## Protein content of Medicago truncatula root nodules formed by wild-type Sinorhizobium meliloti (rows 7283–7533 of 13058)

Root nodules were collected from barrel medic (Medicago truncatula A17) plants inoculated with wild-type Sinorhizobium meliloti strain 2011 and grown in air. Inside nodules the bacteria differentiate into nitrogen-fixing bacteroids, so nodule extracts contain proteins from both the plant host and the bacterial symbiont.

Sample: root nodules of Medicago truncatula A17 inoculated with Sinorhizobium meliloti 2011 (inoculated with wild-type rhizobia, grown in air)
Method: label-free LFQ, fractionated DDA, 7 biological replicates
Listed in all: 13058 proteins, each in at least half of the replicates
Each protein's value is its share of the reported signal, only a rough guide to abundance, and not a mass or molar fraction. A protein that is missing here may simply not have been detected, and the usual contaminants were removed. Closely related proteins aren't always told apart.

| rank | gene or accession | description | matched species | amount (ppm) | found in |
| --- | --- | --- | --- | --- | --- |
| 7283 | ID:35969190 | putative signal peptide protein | Sinorhizobium meliloti | 15 | 7/7 |
| 7284 | ID:35966719 | Conserved hypothetical signal peptide protein containing a peptidoglycan-binding LysM domain | Sinorhizobium meliloti | 15 | 7/7 |
| 7285 | 11416692 | Putative mitochondrial carrier protein | Medicago truncatula | 15 | 7/7 |
| 7286 | 25489529 | Protein-L-isoaspartate O-methyltransferase | Medicago truncatula | 15 | 7/7 |
| 7287 | 25496191 | Putative UDP-glucuronosyl/UDP-glucosyltransferase | Medicago truncatula | 15 | 7/7 |
| 7288 | A0A072VJY0 | Phenazine biosynthesis PhzC/PhzF family protein | Medicago truncatula | 15 | 7/7 |
| 7289 | G7KGD6 | UPF0183 plant-like protein | Medicago truncatula | 15 | 7/7 |
| 7290 | ID:35965677 | hypothetical protein | Sinorhizobium meliloti | 15 | 7/7 |
| 7291 | 11405950 | Phytochrome | Medicago truncatula | 15 | 7/7 |
| 7292 | A0A072VDE7 | Golgi SNAP receptor complex member 1 | Medicago truncatula | 15 | 7/7 |
| 7293 | 11440215 | C3HC zinc finger-like protein | Medicago truncatula | 15 | 7/7 |
| 7294 | 11407482 | Transcriptional adapter | Medicago truncatula | 15 | 7/7 |
| 7295 | ID:35966834 | putative transmembrane protein | Sinorhizobium meliloti | 15 | 7/7 |
| 7296 | 11445386 | Galactose oxidase/kelch repeat protein | Medicago truncatula | 15 | 7/7 |
| 7297 | 25491811 | Transmembrane protein, putative | Medicago truncatula | 15 | 7/7 |
| 7298 | 11412615 | Alpha-amylase | Medicago truncatula | 15 | 7/7 |
| 7299 | recR | putative recombination protein | Sinorhizobium meliloti | 15 | 7/7 |
| 7300 | NIN | Nodule inception protein | Medicago truncatula | 15 | 7/7 |
| 7301 | 11429830 | BEACH domain LvsC-like protein, putative | Medicago truncatula | 15 | 7/7 |
| 7302 | 11419522 | Pectin acetylesterase | Medicago truncatula | 15 | 7/7 |
| 7303 | A0A072U4T2 | Putative small GTPase superfamily, P-loop containing nucleoside triphosphate hydrolase | Medicago truncatula | 15 | 7/7 |
| 7304 | A0A072VBS1 | Transcription factor IIA, alpha/beta subunit | Medicago truncatula | 15 | 7/7 |
| 7305 | 25489318 | Actin-related protein ARP4 | Medicago truncatula | 15 | 7/7 |
| 7306 | ID:35968436 | hypothetical protein | Sinorhizobium meliloti | 15 | 7/7 |
| 7307 | 11446242 | Phospholipase A1 | Medicago truncatula | 15 | 7/7 |
| 7308 | 25501292 | Potassium transporter | Medicago truncatula | 15 | 7/7 |
| 7309 | B7FJR2 | Craniofacial development protein | Medicago truncatula | 15 | 7/7 |
| 7310 | 11432382 | Nitrate transporter 1 | Medicago truncatula | 15 | 7/7 |
| 7311 | 25498267 | Putative transcription factor interactor and regulator LIM family | Medicago truncatula | 15 | 7/7 |
| 7312 | ID:35973248 | Putative peptidase | Sinorhizobium meliloti | 15 | 7/7 |
| 7313 | 25486508 | Putative tubulin-tyrosine ligase/Tubulin polyglutamylase, leucine-rich repeat domain, L | Medicago truncatula | 15 | 7/7 |
| 7314 | MTR_4g078505 | Prefoldin protein | Medicago truncatula | 15 | 7/7 |
| 7315 | 11406064 | Serine/threonine-protein phosphatase | Medicago truncatula | 15 | 7/7 |
| 7316 | 25496966 | Cytochrome b5-like heme/steroid-binding domain protein | Medicago truncatula | 15 | 7/7 |
| 7317 | 25494008 | Alpha/beta hydrolase family protein | Medicago truncatula | 15 | 7/7 |
| 7318 | 25481187 | Glycosyltransferase | Medicago truncatula | 15 | 7/7 |
| 7319 | 25481879 | Flowering-promoting factor-like protein | Medicago truncatula | 15 | 7/7 |
| 7320 | 11424424 | Dirigent protein | Medicago truncatula | 15 | 6/7 |
| 7321 | 11432002 | Monomeric form sarcosine oxidase | Medicago truncatula | 15 | 7/7 |
| 7322 | A0A072ULX4 | Anaphase promoting complex subunit 2 | Medicago truncatula | 15 | 7/7 |
| 7323 | 11409054 | O-acetyltransferase family protein | Medicago truncatula | 15 | 7/7 |
| 7324 | 11420469 | Biotin carboxyl carrier protein of acetyl-CoA carboxylase | Medicago truncatula | 15 | 7/7 |
| 7325 | 11424461 | Pectinesterase | Medicago truncatula | 15 | 7/7 |
| 7326 | gpsA | putative glycerol-3-phosphate dehydrogenase | Sinorhizobium meliloti | 15 | 7/7 |
| 7327 | ksgA | Putative dimethyladenosine transferase | Sinorhizobium meliloti | 15 | 7/7 |
| 7328 | MTR_6g090605 | Carbohydrate-binding protein of the ER protein | Medicago truncatula | 15 | 7/7 |
| 7329 | G7JFI8 | Calcium-binding EF hand protein | Medicago truncatula | 15 | 7/7 |
| 7330 | MTR_3g069070 | Mannose-1-phosphate guanylyltransferase-like protein | Medicago truncatula | 15 | 7/7 |
| 7331 | ID:35973355 | Putative ferredoxin protein | Sinorhizobium meliloti | 15 | 5/7 |
| 7332 | 11437114 | Diphthine synthase-like protein | Medicago truncatula | 15 | 7/7 |
| 7333 | G7L7T0 | Putative transcription factor WD40-like family | Medicago truncatula | 15 | 7/7 |
| 7334 | ID:35918601 | hypothetical protein | Sinorhizobium meliloti | 15 | 7/7 |
| 7335 | 25489880 | ENTH/VHS/GAT family protein | Medicago truncatula | 15 | 7/7 |
| 7336 | 11426910 | Phosphotransferase | Medicago truncatula | 15 | 7/7 |
| 7337 | B7FJS9 | Putative armadillo-like helical protein | Medicago truncatula | 15 | 7/7 |
| 7338 | 11425857 | Putative transcription elongation factor S-II, central domain-containing protein | Medicago truncatula | 15 | 7/7 |
| 7339 | A0A072U4P1 | mRNA cap guanine-N7 methyltransferase | Medicago truncatula | 15 | 7/7 |
| 7340 | 11433987 | PB1 domain protein | Medicago truncatula | 15 | 7/7 |
| 7341 | dnaQ | putative DNA polymerase III,epsilon chain | Sinorhizobium meliloti | 15 | 7/7 |
| 7342 | A0A072URH1 | 50S ribosomal protein L14p | Medicago truncatula | 15 | 7/7 |
| 7343 | MTR_3g106410 | Neurochondrin protein | Medicago truncatula | 15 | 7/7 |
| 7344 | 25485743 | Ankyrin repeat plant-like protein | Medicago truncatula | 15 | 7/7 |
| 7345 | G7K1I9 | Pollen thioesterase | Medicago truncatula | 15 | 7/7 |
| 7346 | ID:35936288 | Amino acid aldolase or racemase | Sinorhizobium meliloti | 15 | 7/7 |
| 7347 | 25502236 | Glutamine-dependent NAD(+) synthetase | Medicago truncatula | 15 | 7/7 |
| 7348 | A0A072V4J0 | Putative target SNARE coiled-coil domain-containing protein | Medicago truncatula | 15 | 7/7 |
| 7349 | pstC | Phosphate transport system permease | Sinorhizobium meliloti | 15 | 7/7 |
| 7350 | flaA | Flagellin A | Sinorhizobium meliloti | 15 | 7/7 |
| 7351 | 11411288 | Biotin holocarboxylase synthetase, putative | Medicago truncatula | 15 | 7/7 |
| 7352 | ID:35968519 | D-isomer specific 2-hydroxyacid dehydrogenase family protein | Sinorhizobium meliloti | 15 | 7/7 |
| 7353 | 11437772 | Glycoside hydrolase family 79 amino-terminal domain protein | Medicago truncatula | 15 | 7/7 |
| 7354 | 25502324 | Methyltransferase | Medicago truncatula | 15 | 7/7 |
| 7355 | MTR_8g033430 | Uncharacterized protein | Medicago truncatula | 15 | 7/7 |
| 7356 | G7IUA4 | CCR4-NOT transcription complex subunit 2 | Medicago truncatula | 15 | 7/7 |
| 7357 | 11411297 | Putative transcription factor WD40-like family | Medicago truncatula | 15 | 7/7 |
| 7358 | A0A072VN65 | Galactose oxidase/kelch repeat protein | Medicago truncatula | 15 | 7/7 |
| 7359 | 25482921 | Transmembrane protein, putative | Medicago truncatula | 15 | 6/7 |
| 7360 | MTR_0206s0010 | Uncharacterized protein | Medicago truncatula | 15 | 7/7 |
| 7361 | G7L9K3 | Cytochrome P450 family protein | Medicago truncatula | 15 | 7/7 |
| 7362 | 11419190 | Alpha-amylase | Medicago truncatula | 15 | 7/7 |
| 7363 | 11429895 | Protamine P1 family protein | Medicago truncatula | 15 | 7/7 |
| 7364 | G7L892 | Like-COV protein | Medicago truncatula | 15 | 7/7 |
| 7365 | 11436827 | Flavin-containing monooxygenase | Medicago truncatula | 15 | 7/7 |
| 7366 | MTR_8g032340 | Signal recognition particle receptor FtsY | Medicago truncatula | 15 | 7/7 |
| 7367 | MTR_8g098950 | Transducin/WD-like repeat-protein | Medicago truncatula | 15 | 7/7 |
| 7368 | ID:35934620 | putative Na+/aminoacid symporter | Sinorhizobium meliloti | 15 | 7/7 |
| 7369 | 11431859 | Got1/SFT2-like vescicle transporter family protein | Medicago truncatula | 15 | 7/7 |
| 7370 | A0A072V061 | Ubiquinone biosynthesis protein COQ4 homolog, mitochondrial | Medicago truncatula | 15 | 7/7 |
| 7371 | ID:35936411 | hypothetical protein | Sinorhizobium meliloti | 15 | 7/7 |
| 7372 | G7JN22 | Putative glucan 1,4-alpha-glucosidase | Medicago truncatula | 15 | 7/7 |
| 7373 | 11431645 | SLH domain-containing protein | Medicago truncatula | 15 | 7/7 |
| 7374 | 11410601 | Acyl-CoA thioesterase, putative | Medicago truncatula | 15 | 7/7 |
| 7375 | 25487026 | SNARE-associated-like protein | Medicago truncatula | 15 | 7/7 |
| 7376 | G7JD87 | Golgi SNAP receptor complex member 1 | Medicago truncatula | 15 | 7/7 |
| 7377 | 25492141 | Autophagy-related protein | Medicago truncatula | 15 | 7/7 |
| 7378 | 11436744 | Putative tripeptidyl-peptidase II | Medicago truncatula | 15 | 7/7 |
| 7379 | B7FMC3 | Uncharacterized protein | Medicago truncatula | 15 | 7/7 |
| 7380 | 11435283 | Putative universal stress protein A | Medicago truncatula | 15 | 6/7 |
| 7381 | G7INN6 | TCP family transcription factor | Medicago truncatula | 15 | 7/7 |
| 7382 | ID:35968915 | putative transmembrane protein | Sinorhizobium meliloti | 15 | 6/7 |
| 7383 | 11431912 | dCTP pyrophosphatase 1 | Medicago truncatula | 15 | 7/7 |
| 7384 | 11427712 | Disease resistance protein (TIR-NBS-LRR class) | Medicago truncatula | 15 | 7/7 |
| 7385 | 11432237 | Peptidylprolyl isomerase | Medicago truncatula | 15 | 6/7 |
| 7386 | ID:35918344 | Transcriptional regulator,GntR family | Sinorhizobium meliloti | 15 | 7/7 |
| 7387 | 25496570 | Transmembrane protein, putative | Medicago truncatula | 15 | 7/7 |
| 7388 | cyaI1 | Adenylate/guanylate cyclase | Sinorhizobium meliloti | 15 | 5/7 |
| 7389 | gltB | putative glutamate synthase NADPH large chain | Sinorhizobium meliloti | 15 | 7/7 |
| 7390 | ID:35967914 | Hypothetical protein | Sinorhizobium meliloti | 15 | 7/7 |
| 7391 | 11405967 | Polyol/monosaccharide transporter 1 | Medicago truncatula | 15 | 7/7 |
| 7392 | 11443291 | ARID/bright DNA-binding domain protein | Medicago truncatula | 15 | 7/7 |
| 7393 | 11410728 | Cysteine synthase | Medicago truncatula | 15 | 7/7 |
| 7394 | A0A072TYH8 | Glucan endo-1,3-beta-glucosidase-like protein | Medicago truncatula | 15 | 7/7 |
| 7395 | rps4 | 30S ribosomal protein S4 | Medicago truncatula | 15 | 7/7 |
| 7396 | 25486412 | Receptor-like kinase | Medicago truncatula | 15 | 7/7 |
| 7397 | 25483712 | Transmembrane protein, putative | Medicago truncatula | 15 | 7/7 |
| 7398 | A0A072VQL8 | Ferredoxin | Medicago truncatula | 15 | 5/7 |
| 7399 | 11431862 | Nonsense-mediated mRNA decay protein | Medicago truncatula | 15 | 7/7 |
| 7400 | MTR_1g101990 | GDP-fucose protein O-fucosyltransferase | Medicago truncatula | 15 | 7/7 |
| 7401 | 11446016 | Macrophage migration inhibition factor-like protein | Medicago truncatula | 15 | 7/7 |
| 7402 | pmi | Mannose-6-phosphate isomerase | Sinorhizobium meliloti | 15 | 7/7 |
| 7403 | 25482425 | GRAS family transcription factor | Medicago truncatula | 15 | 7/7 |
| 7404 | MTR_8g098320 | DNA-damage-repair/toleration protein DRT102 | Medicago truncatula | 15 | 7/7 |
| 7405 | 25494435 | Putative (S)-norcoclaurine synthase | Medicago truncatula | 15 | 7/7 |
| 7406 | 25493275 | SKIP interacting protein | Medicago truncatula | 15 | 7/7 |
| 7407 | 11425476 | YaeB/AF-0241 family methyltransferase, putative | Medicago truncatula | 15 | 7/7 |
| 7408 | G7JNT8 | RNA-dependent RNA polymerase | Medicago truncatula | 15 | 7/7 |
| 7409 | ID:35922007 | aldehyde dehydrogenase,NAD(P)-dependent | Sinorhizobium meliloti | 15 | 7/7 |
| 7410 | iclR | Putative acetate operon repressor IclR protein | Sinorhizobium meliloti | 15 | 7/7 |
| 7411 | 25499980 | RHOMBOID-like protein | Medicago truncatula | 15 | 7/7 |
| 7412 | MTR_2g022600 | NAD(P)-binding rossmann-fold protein | Medicago truncatula | 15 | 7/7 |
| 7413 | 11412700 | Non-specific serine/threonine protein kinase | Medicago truncatula | 15 | 7/7 |
| 7414 | 25479564 | Cellulose synthase-like protein | Medicago truncatula | 15 | 7/7 |
| 7415 | MTR_4g129710 | Cytochrome c oxidase subunit | Medicago truncatula | 15 | 4/7 |
| 7416 | 25493876 | Dentin sialophosphoprotein-like protein, putative | Medicago truncatula | 15 | 7/7 |
| 7417 | 11406693 | Putative nuclease S(1) | Medicago truncatula | 15 | 7/7 |
| 7418 | glk | putative glucokinase transmembrane protein | Sinorhizobium meliloti | 15 | 7/7 |
| 7419 | MTR_8g027295 | Dof-type zinc finger DNA-binding family protein | Medicago truncatula | 15 | 7/7 |
| 7420 | 11405954 | Fructose-6-phosphate-2-kinase/fructose-2, 6-bisphosphatase | Medicago truncatula | 15 | 7/7 |
| 7421 | 11434740 | Uncharacterized protein | Medicago truncatula | 15 | 7/7 |
| 7422 | 11406811 | Putative major facilitator superfamily | Medicago truncatula | 15 | 7/7 |
| 7423 | 25496990 | Phosphoinositide 3-kinase regulatory subunit-like protein | Medicago truncatula | 15 | 7/7 |
| 7424 | A0A072V333 | Afadin/alpha-actinin-binding protein | Medicago truncatula | 15 | 7/7 |
| 7425 | 11431773 | Putative Sde2 domain-containing protein | Medicago truncatula | 15 | 7/7 |
| 7426 | hemB | putative delta-aminolevulinic acid dehydratase | Sinorhizobium meliloti | 15 | 7/7 |
| 7427 | ID:35965306 | Putative phosphocarrier HPR transmembrane protein | Sinorhizobium meliloti | 15 | 6/7 |
| 7428 | 25485698 | Methionyl-tRNA synthetase | Medicago truncatula | 15 | 7/7 |
| 7429 | 11443550 | Cytochrome P450 family 71 protein | Medicago truncatula | 15 | 7/7 |
| 7430 | 11431984 | Transmembrane protein, putative | Medicago truncatula | 15 | 7/7 |
| 7431 | 25489526 | LRR receptor-like kinase family protein | Medicago truncatula | 15 | 7/7 |
| 7432 | lpxB | putative lipid-A-disaccharide synthase | Sinorhizobium meliloti | 15 | 7/7 |
| 7433 | 25499585 | Flavin-containing monooxygenase | Medicago truncatula | 15 | 7/7 |
| 7434 | 25501118 | Disease resistance protein (TIR-NBS-LRR class) | Medicago truncatula | 15 | 7/7 |
| 7435 | znuC | putative high-affinity zinc uptake system ATP-binding ABC transporter | Sinorhizobium meliloti | 15 | 7/7 |
| 7436 | cycH | Cytochrome C-type biogenesis transmembrane protein | Sinorhizobium meliloti | 15 | 7/7 |
| 7437 | ID:35968389 | Hypothetical protein | Sinorhizobium meliloti | 15 | 7/7 |
| 7438 | 11440565 | Bifunctional dihydrofolate reductase-thymidylate synthase | Medicago truncatula | 15 | 7/7 |
| 7439 | A0A072UY04 | 2OG-Fe(II) oxygenase family oxidoreductase | Medicago truncatula | 15 | 7/7 |
| 7440 | MTR_8g040490 | Sulfotransferase | Medicago truncatula | 15 | 7/7 |
| 7441 | ID:35965518 | hypothetical protein | Sinorhizobium meliloti | 15 | 7/7 |
| 7442 | 25482134 | tRNA wybutosine-synthesizing-like protein | Medicago truncatula | 15 | 7/7 |
| 7443 | G7I7B3 | Putative transcription factor WD40-like family | Medicago truncatula | 15 | 7/7 |
| 7444 | 25482180 | Peptide N-acetyl-beta-D-glucosaminyl asparaginase amidase A | Medicago truncatula | 15 | 7/7 |
| 7445 | A0A072TK41 | Calycin | Medicago truncatula | 15 | 7/7 |
| 7446 | fixL | FixL oxygen-regulated histidine kinase | Sinorhizobium meliloti | 15 | 7/7 |
| 7447 | G7IKW2 | 3-hydroxyisobutyrate dehydrogenase | Medicago truncatula | 15 | 7/7 |
| 7448 | 11420876 | GATA transcription factor | Medicago truncatula | 15 | 7/7 |
| 7449 | 11414990 | Hydrolase family protein/HAD-superfamily protein | Medicago truncatula | 15 | 7/7 |
| 7450 | G7JCS6 | Eukaryotic aspartyl protease family protein | Medicago truncatula | 15 | 7/7 |
| 7451 | A0A072TV71 | Putative Sec8 exocyst complex component specific domain-containing protein | Medicago truncatula | 15 | 7/7 |
| 7452 | 11420454 | Flavonol synthase/flavanone 3-hydroxylase | Medicago truncatula | 15 | 7/7 |
| 7453 | 11445919 | Putative monodehydroascorbate reductase (NADH) | Medicago truncatula | 15 | 6/7 |
| 7454 | repB1 | putative replication protein B | Sinorhizobium meliloti | 15 | 7/7 |
| 7455 | 11428851 | DNA-binding bromodomain protein | Medicago truncatula | 15 | 7/7 |
| 7456 | rimI | Putative acetyltransferase | Sinorhizobium meliloti | 15 | 7/7 |
| 7457 | 25493016 | U6 snRNA-associated Sm-like protein LSm8 | Medicago truncatula | 15 | 7/7 |
| 7458 | ID:35973449 | Putative DNA polymerase III,delta subunit | Sinorhizobium meliloti | 15 | 7/7 |
| 7459 | 11411071 | Cytochrome B561, amino-terminal protein | Medicago truncatula | 15 | 7/7 |
| 7460 | 25493764 | Putative transcription factor WD40-like family | Medicago truncatula | 15 | 7/7 |
| 7461 | G7JBJ8 | Nucleolar essential protein | Medicago truncatula | 15 | 7/7 |
| 7462 | 25496609 | Kunitz type trypsin inhibitor / Alpha-fucosidase | Medicago truncatula | 15 | 6/7 |
| 7463 | 11436468 | Exosome complex exonuclease RRP46 | Medicago truncatula | 15 | 7/7 |
| 7464 | ID:35936274 | Putative oxidoreductase | Sinorhizobium meliloti | 15 | 7/7 |
| 7465 | 11435147 | L-fucokinase/GDP-L-fucose pyrophosphorylase | Medicago truncatula | 15 | 7/7 |
| 7466 | 11446582 | Putative Zinc finger, C2HC5-type | Medicago truncatula | 15 | 7/7 |
| 7467 | G7LFS2 | DUF668 family protein | Medicago truncatula | 15 | 7/7 |
| 7468 | 25489940 | Arginine N-methyltransferase-like protein | Medicago truncatula | 15 | 7/7 |
| 7469 | G7I6D2 | Carbon catabolite repressor-like protein | Medicago truncatula | 15 | 7/7 |
| 7470 | 11431324 | Plant/F20D21-34 protein | Medicago truncatula | 15 | 7/7 |
| 7471 | A0A072TKF3 | Lysine--tRNA ligase | Medicago truncatula | 15 | 7/7 |
| 7472 | A0A072UFW5 | LA-related protein 6 LA RNA-binding domain protein, putative | Medicago truncatula | 15 | 7/7 |
| 7473 | ID:35965792 | hypothetical protein | Sinorhizobium meliloti | 15 | 7/7 |
| 7474 | A0A072VIF9 | Putative transcription factor WD40-like family | Medicago truncatula | 15 | 7/7 |
| 7475 | 11435068 | Putative transcription factor MYB/SANT family | Medicago truncatula | 15 | 7/7 |
| 7476 | 11428067 | GAGA-binding transcriptional activator BBR/BPC6-like protein | Medicago truncatula | 15 | 7/7 |
| 7477 | 11432331 | Putative legumain protein | Medicago truncatula | 15 | 7/7 |
| 7478 | 11419455 | Alginate lyase | Medicago truncatula | 15 | 7/7 |
| 7479 | G7JGQ1 | DNA-3-methyladenine glycosylase I | Medicago truncatula | 15 | 7/7 |
| 7480 | 11438654 | DnaJ-class molecular chaperone | Medicago truncatula | 15 | 7/7 |
| 7481 | 11429631 | Drug resistance transporter-like ABC domain protein | Medicago truncatula | 15 | 7/7 |
| 7482 | thtR | Putative exported sulfurtransferase,Rhodanese protein | Sinorhizobium meliloti | 15 | 7/7 |
| 7483 | A0A072V233 | LRR receptor-like kinase | Medicago truncatula | 15 | 7/7 |
| 7484 | 25481973 | Putative aminoacyltransferase, E1 ubiquitin-activating enzyme | Medicago truncatula | 15 | 7/7 |
| 7485 | G7JCC0 | Putative Lunapark domain-containing protein | Medicago truncatula | 15 | 7/7 |
| 7486 | 11441645 | Peroxidase | Medicago truncatula | 15 | 7/7 |
| 7487 | ID:35965456 | NAD-dependent dehydrogenase | Sinorhizobium meliloti | 15 | 7/7 |
| 7488 | ID:35966763 | putative,transmembrane protein | Sinorhizobium meliloti | 15 | 7/7 |
| 7489 | ID:35937334 | hypothetical protein | Sinorhizobium meliloti | 15 | 7/7 |
| 7490 | MTR_3g053570 | Nodule Cysteine-Rich (NCR) secreted peptide | Medicago truncatula | 15 | 7/7 |
| 7491 | bioF | 2-amino-3-ketobutyrate CoA ligase | Sinorhizobium meliloti | 15 | 7/7 |
| 7492 | gabD2 | Putative succinate-semialdehyde dehydrogenase (NAD(P)+) protein | Sinorhizobium meliloti | 15 | 7/7 |
| 7493 | 25488312 | Fip1 [V]-like protein | Medicago truncatula | 15 | 7/7 |
| 7494 | MTR_4g094705 | E3 ubiquitin-protein ligase UPL1-like protein | Medicago truncatula | 15 | 7/7 |
| 7495 | 11441277 | Optic atrophy 3 protein | Medicago truncatula | 15 | 7/7 |
| 7496 | ID:35968054 | hypothetical protein | Sinorhizobium meliloti | 15 | 7/7 |
| 7497 | 11407582 | Plant cadmium resistance protein | Medicago truncatula | 15 | 7/7 |
| 7498 | 25484775 | Monothiol glutaredoxin-S2 protein | Medicago truncatula | 15 | 5/7 |
| 7499 | acsA3 | Putative acetyl-CoA synthetase | Sinorhizobium meliloti | 15 | 7/7 |
| 7500 | 11439119 | S-adenosylmethionine-dependent methyltransferase, putative | Medicago truncatula | 15 | 7/7 |
| 7501 | lpxXL | Lipid A biosynthesis C28-acyltransferase | Sinorhizobium meliloti | 15 | 7/7 |
| 7502 | MTR_1g080420 | Chromatin remodeling complex subunit | Medicago truncatula | 15 | 7/7 |
| 7503 | 25493509 | Carbohydrate-binding protein of the ER protein | Medicago truncatula | 15 | 7/7 |
| 7504 | MTR_6g078300 | Putative ribosomal protein L37 | Medicago truncatula | 15 | 6/7 |
| 7505 | 25483051 | Heavy meromyosin-like protein, putative | Medicago truncatula | 15 | 7/7 |
| 7506 | 25483401 | Putative small GTPase superfamily, P-loop containing nucleoside triphosphate hydrolase | Medicago truncatula | 15 | 7/7 |
| 7507 | 11407427 | DUF640 family protein | Medicago truncatula | 15 | 7/7 |
| 7508 | ugpB | putative ABC transporter periplasmic glycerol-3-phosphate-binding protein precursor | Sinorhizobium meliloti | 15 | 7/7 |
| 7509 | 11441659 | Nodule-specific Glycine Rich Peptide MtNodGRP2A | Medicago truncatula | 15 | 7/7 |
| 7510 | G7JLW2 | mRNA capping enzyme, putative | Medicago truncatula | 15 | 7/7 |
| 7511 | cobC | putative threonine-phosphate decarboxylase | Sinorhizobium meliloti | 15 | 5/7 |
| 7512 | noeA | NoeA host specific nodulation protein | Sinorhizobium meliloti | 15 | 7/7 |
| 7513 | 11440469 | Myosin family XI heavy chain | Medicago truncatula | 15 | 7/7 |
| 7514 | 11443629 | Cell growth defect factor-like protein | Medicago truncatula | 15 | 7/7 |
| 7515 | G7KA58 | Putative CRAL-TRIO lipid binding domain, CRAL/TRIO domain-containing protein | Medicago truncatula | 15 | 7/7 |
| 7516 | 11430196 | VQ motif protein | Medicago truncatula | 15 | 7/7 |
| 7517 | 11408471 | Glycosyltransferase | Medicago truncatula | 15 | 7/7 |
| 7518 | A0A072VI59 | DNA-(apurinic or apyrimidinic site) lyase | Medicago truncatula | 15 | 7/7 |
| 7519 | G7JCD0 | Plasma membrane ATPase | Medicago truncatula | 15 | 7/7 |
| 7520 | 25493131 | Putative ribosomal protein S5 | Medicago truncatula | 15 | 7/7 |
| 7521 | PyrB | Aspartate carbamoyltransferase, catalytic chain | Medicago truncatula | 15 | 7/7 |
| 7522 | 25480361 | Transmembrane protein, putative | Medicago truncatula | 15 | 7/7 |
| 7523 | 11437742 | Nodule-specific Glycine Rich Peptide MtNodGRP2C | Medicago truncatula | 15 | 6/7 |
| 7524 | 11418221 | FMP32-like protein | Medicago truncatula | 15 | 7/7 |
| 7525 | 11407397 | Phosphoinositide phospholipase C | Medicago truncatula | 15 | 7/7 |
| 7526 | G7KTN9 | DNA methyltransferase 1-associated protein | Medicago truncatula | 14 | 7/7 |
| 7527 | G7JXC8 | Putative ribosomal RNA-processing protein | Medicago truncatula | 14 | 7/7 |
| 7528 | ID:35967463 | Putative acetyltransferase | Sinorhizobium meliloti | 14 | 7/7 |
| 7529 | ID:35969051 | putative transmembrane protein | Sinorhizobium meliloti | 14 | 7/7 |
| 7530 | 25484730 | Putative cadmium-transporting ATPase | Medicago truncatula | 14 | 7/7 |
| 7531 | A0A072UZ41 | S1/P1 nuclease family protein | Medicago truncatula | 14 | 7/7 |
| 7532 | ID:35916515 | dihydroxy-acid dehydratase | Sinorhizobium meliloti | 14 | 7/7 |
| 7533 | 25490299 | Pre-rRNA-processing TSR1-like protein | Medicago truncatula | 14 | 7/7 |